Serum short-chain fatty acids in female mice after low-dose oral microplastics

Female C57BL/6 mice were gavaged twice a week for four weeks with a mix of 5 µm polystyrene, polyethylene and poly(lactic-co-glycolic acid) particles totalling 2 mg per week, and were compared with water-gavaged controls. Short-chain fatty acids and related acids in serum were measured by targeted GC-MS. Circulating short-chain fatty acids mainly reflect fermentation by gut bacteria.

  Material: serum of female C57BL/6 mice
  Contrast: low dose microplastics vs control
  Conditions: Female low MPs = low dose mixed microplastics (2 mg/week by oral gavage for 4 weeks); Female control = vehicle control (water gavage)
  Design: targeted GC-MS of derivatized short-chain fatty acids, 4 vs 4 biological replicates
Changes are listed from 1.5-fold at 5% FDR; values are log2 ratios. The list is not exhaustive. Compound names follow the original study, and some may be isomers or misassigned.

Of 16 compounds tested, 1 was higher and 1 lower in “Female low MPs” than in “Female control”.

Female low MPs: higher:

| molecule | log2 fold change | consistent replicates |
| --- | --- | --- |
| Succinic acid | +1.3 | 4/4 |

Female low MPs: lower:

| metabolite | log2 fold change | consistent replicates |
| --- | --- | --- |
| 2-Methylhexanoic acid | -0.8 | 4/4 |

Succinate is higher in the exposed females. It is both a citric acid cycle intermediate and a product of some gut bacteria. The branched-chain 2-methylhexanoic acid is lower.